Proteome of the human colorectal adenocarcinoma cell line HCT-15 (rows 1–318 of 6375)

HCT-15 is an established cell line from a human colorectal adenocarcinoma. It was analysed as whole-cell lysate for comparison with cell lines derived from colorectal adenomas.

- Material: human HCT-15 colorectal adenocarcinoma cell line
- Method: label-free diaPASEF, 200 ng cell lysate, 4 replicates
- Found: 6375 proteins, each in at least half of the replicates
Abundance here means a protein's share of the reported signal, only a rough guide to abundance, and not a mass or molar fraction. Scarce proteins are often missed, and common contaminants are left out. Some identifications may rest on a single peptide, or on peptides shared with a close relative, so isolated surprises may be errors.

- H2BC26 – Histone H2B type 3-B	0.8%
- ACTB – Actin, cytoplasmic 1	0.78%
- STIP1 – Stress-induced-phosphoprotein 1	0.7%
- PPIA – Peptidyl-prolyl cis-trans isomerase A	0.67%
- LGALS1 – Galectin-1	0.65%
- HSPB1 – Heat shock protein beta-1	0.61%
- ST13 – Hsc70-interacting protein	0.56%
- ANP32A – Acidic leucine-rich nuclear phosphoprotein 32 family member A	0.53%
- PFN1 – Profilin-1	0.51%
- HSPA9 – Stress-70 protein, mitochondrial	0.5%
- STMN1 – Stathmin	0.48%
- YWHAE – 14-3-3 protein epsilon	0.48%
- UBE2I – SUMO-conjugating enzyme UBC9	0.47%
- MYL6 – Myosin light polypeptide 6	0.47%
- BANF1 – Barrier-to-autointegration factor	0.46%
- PRDX6 – Peroxiredoxin-6	0.46%
- EIF5A – Eukaryotic translation initiation factor 5A-1	0.45%
- YWHAZ – 14-3-3 protein zeta/delta	0.45%
- CLIC1 – Chloride intracellular channel protein 1	0.44%
- GLO1 – Lactoylglutathione lyase	0.44%
- PTMS – Parathymosin	0.44%
- PAFAH1B2 – Platelet-activating factor acetylhydrolase IB subunit alpha2	0.44%
- HINT1 – Adenosine 5'-monophosphoramidase HINT1	0.44%
- EIF4B – Eukaryotic translation initiation factor 4B	0.43%
- AKAP12 – A-kinase anchor protein 12	0.43%
- RPSA – Small ribosomal subunit protein uS2	0.43%
- P4HB – protein disulfide-isomerase	0.43%
- HNRNPK – Heterogeneous nuclear ribonucleoprotein K	0.42%
- PDLIM1 – PDZ and LIM domain protein 1	0.41%
- SFN – 14-3-3 protein sigma	0.4%
- HSPE1 – 10 kDa heat shock protein, mitochondrial	0.4%
- BSG – Basigin	0.38%
- PSAP – Prosaposin	0.38%
- RPLP2 – Large ribosomal subunit protein P2	0.36%
- PRDX1 – Peroxiredoxin-1	0.35%
- HSPD1 – 60 kDa heat shock protein, mitochondrial	0.34%
- H2AC21 – Histone H2A type 2-B	0.34%
- SRSF3 – Serine/arginine-rich splicing factor 3	0.34%
- COX7C – Cytochrome c oxidase subunit 7C, mitochondrial	0.34%
- COX5B – Cytochrome c oxidase subunit 5B, mitochondrial	0.33%
- TXNDC12 – Thioredoxin domain-containing protein 12	0.32%
- RANBP1 – Ran-specific GTPase-activating protein	0.31%
- RPS21 – Small ribosomal subunit protein eS21	0.31%
- PTMA – Prothymosin alpha	0.31%
- SKP1 – S-phase kinase-associated protein 1	0.3%
- FUBP1 – Far upstream element-binding protein 1	0.3%
- PRKCSH – Glucosidase 2 subunit beta	0.29%
- TPD52L2 – Tumor protein D54	0.29%
- HNRNPD – Heterogeneous nuclear ribonucleoprotein D0	0.29%
- TRIM28 – Transcription intermediary factor 1-beta	0.29%
- EEF1B2 – Elongation factor 1-beta	0.28%
- S100A6 – Protein S100-A6	0.28%
- TPI1 – Triosephosphate isomerase	0.28%
- KHSRP – Far upstream element-binding protein 2	0.28%
- CLTA – Clathrin light chain A	0.27%
- TUBB4B – Tubulin beta-4B chain	0.27%
- CALM1/CALM2/CALM3 – Calmodulin-1	0.27%
- RAD23B – UV excision repair protein RAD23 homolog B	0.27%
- PAFAH1B3 – Platelet-activating factor acetylhydrolase IB subunit alpha1	0.27%
- MYL12B/MYL12A – Myosin regulatory light chain 12B	0.27%
- UBE2V1 – Ubiquitin-conjugating enzyme E2 variant 1	0.27%
- RPS28 – Small ribosomal subunit protein eS28	0.26%
- HNRNPAB – Heterogeneous nuclear ribonucleoprotein A/B	0.26%
- SF3B2 – Splicing factor 3B subunit 2	0.26%
- TPM3 – Tropomyosin alpha-3 chain	0.26%
- EIF4H – Eukaryotic translation initiation factor 4H	0.25%
- NPM1 – Nucleophosmin	0.25%
- TPM4 – Tropomyosin alpha-4 chain	0.25%
- RPS12 – Small ribosomal subunit protein eS12	0.25%
- PGRMC1 – Membrane-associated progesterone receptor component 1	0.24%
- PARK7 – Parkinson disease protein 7	0.24%
- S100A11 – Protein S100-A11	0.23%
- TIMM13 – Mitochondrial import inner membrane translocase subunit Tim13	0.23%
- TBCA – Tubulin-specific chaperone A	0.23%
- H1-4 – Histone H1.4	0.23%
- MIF – Macrophage migration inhibitory factor	0.22%
- ATP5F1D – ATP synthase F(1) complex subunit delta, mitochondrial	0.22%
- NASP – Nuclear autoantigenic sperm protein	0.22%
- HNRNPDL – Heterogeneous nuclear ribonucleoprotein D-like	0.22%
- PCBP1 – Poly(rC)-binding protein 1	0.22%
- CANX – Calnexin	0.22%
- ERP29 – Endoplasmic reticulum resident protein 29	0.21%
- SRSF2 – Serine/arginine-rich splicing factor 2	0.21%
- CD44 – CD44 antigen	0.21%
- PEBP1 – Phosphatidylethanolamine-binding protein 1	0.21%
- CYB5B – Cytochrome b5 type B	0.21%
- DNAJC8 – DnaJ homolog subfamily C member 8	0.2%
- PSME1 – Proteasome activator complex subunit 1	0.2%
- CALU – Calumenin	0.2%
- SRI – Sorcin	0.2%
- SRSF9 – Serine/arginine-rich splicing factor 9	0.2%
- PDCD5 – Programmed cell death protein 5	0.2%
- DCTPP1 – dCTP pyrophosphatase 1	0.2%
- ANXA5 – Annexin A5	0.2%
- YWHAB – 14-3-3 protein beta/alpha	0.2%
- NUDC – Nuclear migration protein nudC	0.2%
- GRPEL1 – GrpE protein homolog 1, mitochondrial	0.2%
- RPLP1 – Large ribosomal subunit protein P1	0.19%
- UBE2N – Ubiquitin-conjugating enzyme E2 N	0.19%
- HSPA1A – Heat shock 70 kDa protein 1A	0.19%
- CBX3 – Chromobox protein homolog 3	0.19%
- H2BC12/H2BC12L/H2BC5/… – Histone H2B type 1-K	0.19%
- PFDN1 – Prefoldin subunit 1	0.19%
- SSR1 – Translocon-associated protein subunit alpha	0.19%
- TUBB – Tubulin beta chain	0.19%
- FKBP1A – Peptidyl-prolyl cis-trans isomerase FKBP1A	0.19%
- ENO1 – Alpha-enolase	0.19%
- PCBP2 – Poly(rC)-binding protein 2	0.19%
- TXN – Thioredoxin	0.19%
- PRDX3 – Thioredoxin-dependent peroxide reductase, mitochondrial	0.18%
- STMN2 – Stathmin-2	0.18%
- ALDOA – Fructose-bisphosphate aldolase A	0.18%
- NHERF1 – Na(+)/H(+) exchange regulatory cofactor NHE-RF1	0.18%
- YWHAQ – 14-3-3 protein theta	0.18%
- SRSF1 – Serine/arginine-rich splicing factor 1	0.18%
- CUTA – Protein CutA	0.18%
- DBI – Acyl-CoA-binding protein	0.18%
- NUTF2 – Nuclear transport factor 2	0.18%
- CBX1 – Chromobox protein homolog 1	0.17%
- KITLG – Kit ligand	0.17%
- DR1 – Protein Dr1	0.17%
- EEF1D – Elongation factor 1-delta	0.17%
- ITGB1 – Integrin beta-1	0.17%
- COX5A – Cytochrome c oxidase subunit 5A, mitochondrial	0.17%
- PPA1 – Inorganic pyrophosphatase	0.17%
- GTSF1 – Gametocyte-specific factor 1	0.16%
- CAPRIN1 – Caprin-1	0.16%
- PLIN3 – Perilipin-3	0.16%
- TRMT112 – Multifunctional methyltransferase subunit TRM112-like protein	0.16%
- JPT2 – Jupiter microtubule associated homolog 2	0.16%
- HSPA5 – Endoplasmic reticulum chaperone BiP	0.16%
- SLC3A2 – Amino acid transporter heavy chain SLC3A2	0.16%
- SERBP1 – SERPINE1 mRNA-binding protein 1	0.16%
- MYL6B – Myosin light chain 6B	0.16%
- ZNRD2 – Protein ZNRD2	0.16%
- LGALS3 – Galectin-3	0.15%
- FUS – RNA-binding protein FUS	0.15%
- SAFB – Scaffold attachment factor B1	0.15%
- CKB – Creatine kinase B-type	0.15%
- CMPK1 – UMP-CMP kinase	0.15%
- PFDN2 – Prefoldin subunit 2	0.15%
- CALR – Calreticulin	0.15%
- NME1 – Nucleoside diphosphate kinase A	0.14%
- CAPNS1 – Calpain small subunit 1	0.14%
- EZR – Ezrin	0.14%
- SGTA – Small glutamine-rich tetratricopeptide repeat-containing protein alpha	0.14%
- PPA2 – Inorganic pyrophosphatase 2, mitochondrial	0.14%
- KRT19 – Keratin, type I cytoskeletal 19	0.14%
- RPS27A – Ubiquitin-ribosomal protein eS31 fusion protein	0.14%
- FUBP3 – Far upstream element-binding protein 3	0.14%
- CSTF2T – Cleavage stimulation factor subunit 2 tau variant	0.14%
- HNRNPA2B1 – Heterogeneous nuclear ribonucleoproteins A2/B1	0.14%
- ELOB – Elongin-B	0.14%
- TMPO – Lamina-associated polypeptide 2, isoform alpha	0.14%
- COX7A2 – Cytochrome c oxidase subunit 7A2, mitochondrial	0.14%
- ANP32B – Acidic leucine-rich nuclear phosphoprotein 32 family member B	0.14%
- DYNLRB1 – Dynein light chain roadblock-type 1	0.14%
- CSTF2 – Cleavage stimulation factor subunit 2	0.14%
- DUT – Deoxyuridine 5'-triphosphate nucleotidohydrolase, mitochondrial	0.14%
- LAMP2 – Lysosome-associated membrane glycoprotein 2	0.14%
- NUCKS1 – Nuclear ubiquitous casein and cyclin-dependent kinase substrate 1	0.14%
- PRDX4 – Peroxiredoxin-4	0.14%
- HSPA6 – Heat shock 70 kDa protein 6	0.14%, detected in 3 of 4
- CFL1 – Cofilin-1	0.13%
- ACP1 – Low molecular weight phosphotyrosine protein phosphatase	0.13%
- LASP1 – LIM and SH3 domain protein 1	0.13%
- ATP5PD – ATP synthase peripheral stalk subunit d, mitochondrial	0.13%
- PCBD1 – Pterin-4-alpha-carbinolamine dehydratase	0.13%
- ELOC – Elongin-C	0.13%
- UBQLN1 – Ubiquilin-1	0.13%
- DBN1 – Drebrin	0.13%
- RCN1 – Reticulocalbin-1	0.13%
- RPS8 – Small ribosomal subunit protein eS8	0.13%
- PDIA3 – Protein disulfide-isomerase A3	0.13%
- NDUFA4 – Cytochrome c oxidase subunit NDUFA4	0.13%
- TAF15 – TATA-binding protein-associated factor 2N	0.13%
- DDT – D-dopachrome decarboxylase	0.13%
- TUBB2A – Tubulin beta-2A chain	0.13%
- AHNAK – Neuroblast differentiation-associated protein AHNAK	0.13%
- TPR – Nucleoprotein TPR	0.13%
- TPM2 – Tropomyosin beta chain	0.12%
- EEF1A1 – Elongation factor 1-alpha 1	0.12%
- HSPA8 – Heat shock protein family A (Hsp70) member 8	0.12%
- COX6B1 – Cytochrome c oxidase subunit 6B1	0.12%
- PFDN6 – Prefoldin subunit 6	0.12%
- NDUFV2 – NADH dehydrogenase [ubiquinone] flavoprotein 2, mitochondrial	0.12%
- C1QBP – Complement component 1 Q subcomponent-binding protein, mitochondrial	0.12%
- CNN3 – Calponin-3	0.12%
- ATXN2L – Ataxin-2-like protein	0.12%
- H2AC11/H2AC7/H2AC20/… – Histone H2A type 1	0.12%
- ATP5PF – ATP synthase peripheral stalk subunit F6, mitochondrial	0.12%
- PFDN5 – Prefoldin subunit 5	0.12%
- NOLC1 – Nucleolar and coiled-body phosphoprotein 1	0.12%
- FTH1 – Ferritin heavy chain	0.12%
- EFHD2 – EF-hand domain-containing protein D2	0.12%
- MRPL50 – Large ribosomal subunit protein mL50	0.12%
- SARNP – SAP domain-containing ribonucleoprotein	0.11%
- SUMO1 – Small ubiquitin-related modifier 1	0.11%
- AK2 – Adenylate kinase 2, mitochondrial	0.11%
- SF1 – Splicing factor 1	0.11%
- PCNP – PEST proteolytic signal-containing nuclear protein	0.11%
- DAZAP1 – DAZ-associated protein 1	0.11%
- RPS25 – Small ribosomal subunit protein eS25	0.11%
- PPM1G – Protein phosphatase 1G	0.11%
- NACA – Nascent polypeptide-associated complex subunit alpha, muscle-specific form	0.11%
- PHF5A – PHD finger-like domain-containing protein 5A	0.11%
- HDGF – Hepatoma-derived growth factor	0.11%
- PDAP1 – 28 kDa heat- and acid-stable phosphoprotein	0.11%
- JPT1 – Jupiter microtubule associated homolog 1	0.11%
- TAGLN2 – Transgelin-2	0.11%
- CLTB – Clathrin light chain B	0.11%
- ZNF207 – BUB3-interacting and GLEBS motif-containing protein ZNF207	0.11%
- FIP1L1 – Pre-mRNA 3'-end-processing factor FIP1	0.1%
- G3BP1 – Ras GTPase-activating protein-binding protein 1	0.1%
- LZIC – Protein LZIC	0.1%
- POLE3 – DNA polymerase epsilon subunit 3	0.1%
- DCTN2 – Dynactin subunit 2	0.1%
- SET – Protein SET	0.1%
- MYCBP – c-Myc-binding protein	0.1%
- CNN2 – Calponin-2	0.1%
- CDC37 – Hsp90 co-chaperone Cdc37	0.1%
- MARCKSL1 – MARCKS-related protein	0.099%
- PSMD4 – 26S proteasome non-ATPase regulatory subunit 4	0.097%
- HSP90AB1 – Heat shock protein HSP 90-beta	0.096%
- TPT1 – Translationally-controlled tumor protein	0.096%
- SH3BGRL – Adapter SH3BGRL	0.096%
- PRDX2 – Peroxiredoxin-2	0.096%
- UBE2L3 – Ubiquitin-conjugating enzyme E2 L3	0.095%
- MYL9 – Myosin regulatory light polypeptide 9	0.095%
- PCMT1 – Protein-L-isoaspartate(D-aspartate) O-methyltransferase	0.095%
- UQCRH – Cytochrome b-c1 complex subunit 6, mitochondrial	0.094%
- CRIP1 – Cysteine-rich protein 1	0.094%
- CARHSP1 – Calcium-regulated heat-stable protein 1	0.093%
- BAG6 – Large proline-rich protein BAG6	0.093%
- YWHAG – 14-3-3 protein gamma	0.092%
- S100A10 – Protein S100-A10	0.092%
- UQCRB – Cytochrome b-c1 complex subunit 7	0.091%
- GRB2 – Growth factor receptor-bound protein 2	0.091%
- IGBP1 – Immunoglobulin-binding protein 1	0.091%
- FAU – Ubiquitin-like FUBI-ribosomal protein eS30 fusion protein	0.09%
- PGRMC2 – Membrane-associated progesterone receptor component 2	0.089%
- SNU13 – NHP2-like protein 1	0.089%
- MDH2 – Malate dehydrogenase, mitochondrial	0.088%
- ACTA2 – Actin, aortic smooth muscle	0.088%
- SRP9 – Signal recognition particle 9 kDa protein	0.088%
- GRSF1 – G-rich sequence factor 1	0.088%
- PCNA – Proliferating cell nuclear antigen	0.087%
- EWSR1 – RNA-binding protein EWS	0.087%
- EIF3F – Eukaryotic translation initiation factor 3 subunit F	0.087%
- ACIN1 – Apoptotic chromatin condensation inducer 1	0.087%
- HSP90B1 – Endoplasmin	0.086%
- KRT18 – Keratin, type I cytoskeletal 18	0.086%
- ENY2 – Transcription and mRNA export factor ENY2	0.086%
- KRT8 – Keratin, type II cytoskeletal 8	0.085%
- TXNDC17 – Thioredoxin domain-containing protein 17	0.084%
- DFFA – DNA fragmentation factor subunit alpha	0.084%
- SCARB1 – Scavenger receptor class B member 1	0.083%
- MAP4 – Microtubule-associated protein 4	0.083%
- HMGB3 – High mobility group protein B3	0.082%
- PRDX5 – Peroxiredoxin-5, mitochondrial	0.082%
- ZYX – Zyxin	0.081%
- RPS9 – Small ribosomal subunit protein uS4	0.081%
- NUCB2 – Nucleobindin-2	0.081%
- NSFL1C – NSFL1 cofactor p47	0.081%
- DNASE2 – Deoxyribonuclease-2-alpha	0.081%
- GCSH – Glycine cleavage system H protein, mitochondrial	0.08%
- CTSB – Cathepsin B	0.08%
- BAG2 – BAG family molecular chaperone regulator 2	0.08%
- CAST – Calpastatin	0.08%
- FABP5 – Fatty acid-binding protein 5	0.08%
- H4C1 – Histone H4	0.079%
- CKAP4 – Cytoskeleton-associated protein 4	0.079%
- HSP90AA1 – Heat shock protein HSP 90-alpha	0.079%
- NME2 – Nucleoside diphosphate kinase B	0.079%
- CSTB – Cystatin-B	0.078%
- HEXB – Beta-hexosaminidase subunit beta	0.078%
- SF3A1 – Splicing factor 3A subunit 1	0.077%
- SFPQ – Splicing factor, proline- and glutamine-rich	0.077%
- RTRAF – RNA transcription, translation and transport factor protein	0.077%
- SCP2 – Sterol carrier protein 2	0.076%
- ANXA2 – Annexin A2	0.076%
- S100A13 – Protein S100-A13	0.076%
- PGAM1 – Phosphoglycerate mutase 1	0.076%
- PROCR – Endothelial protein C receptor	0.076%
- MYL3 – Myosin light chain 3	0.076%
- CACYBP – Calcyclin-binding protein	0.076%
- AIP – AH receptor-interacting protein	0.075%
- PHB1 – Prohibitin 1	0.075%
- PPIB – Peptidyl-prolyl cis-trans isomerase B	0.075%
- SF3B5 – Splicing factor 3B subunit 5	0.074%
- EDF1 – Endothelial differentiation-related factor 1	0.073%
- SRSF7 – Serine/arginine-rich splicing factor 7	0.073%
- ATP5ME – ATP synthase F(0) complex subunit e, mitochondrial	0.073%
- TPD52 – Tumor protein D52	0.073%
- ARPC3 – Actin-related protein 2/3 complex subunit 3	0.073%
- RPL6 – Large ribosomal subunit protein eL6	0.073%
- LRRFIP1 – Leucine-rich repeat flightless-interacting protein 1	0.073%
- RAMAC – RNA guanine-N7 methyltransferase activating subunit	0.073%
- NEDD8 – Ubiquitin-like protein NEDD8	0.072%
- NENF – Neudesin	0.072%
- RPA3 – Replication protein A 14 kDa subunit	0.071%
- ACAT1 – Acetyl-CoA acetyltransferase, mitochondrial	0.071%
- UBAP2L – Ubiquitin-associated protein 2-like	0.071%
- RPL27A – Large ribosomal subunit protein uL15	0.071%
- TIMM8A – Mitochondrial import inner membrane translocase subunit Tim8 A	0.071%
- PSMA5 – Proteasome subunit alpha type-5	0.07%
- TFG – Protein TFG	0.07%
- NAP1L4 – Nucleosome assembly protein 1-like 4	0.07%
- FHL2 – Four and a half LIM domains protein 2	0.07%
- BOLA2 – BolA-like protein 2	0.07%
- TTC1 – Tetratricopeptide repeat protein 1	0.07%
- TMEM123 – Porimin	0.069%
- GAPDH – Glyceraldehyde-3-phosphate dehydrogenase	0.069%
- TUBA1C – Tubulin alpha-1C chain	0.069%
- CFDP1 – Craniofacial development protein 1	0.068%
- UBQLN2 – Ubiquilin-2	0.068%
- CBFB – Core-binding factor subunit beta	0.068%
- S100A14 – Protein S100-A14	0.067%

Chaperones and their co-chaperones (STIP1, HSPB1, ST13), galectin-1, stathmin and translation factors lead the list. Intestinal differentiation markers are less prominent than in adenoma-derived lines.